Rattus norvegicus Serac1 – Protein SERAC1

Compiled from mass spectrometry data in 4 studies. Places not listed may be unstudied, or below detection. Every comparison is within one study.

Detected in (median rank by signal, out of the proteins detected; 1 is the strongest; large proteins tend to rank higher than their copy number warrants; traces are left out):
- cultured neuronal cells | #2100 of 6300 (1 study)
- frontal cortex | #3700 of 6700 (1 study)
- left ventricle | #3300 of 5400 (1 study)
- right ventricle | #3500 of 5300 (1 study)
- heart | #4600 of 6700 (1 study)

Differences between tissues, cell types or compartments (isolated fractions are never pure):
- heart tissue of rats; left atrium vs left ventricle: 2.1× lower (n=3)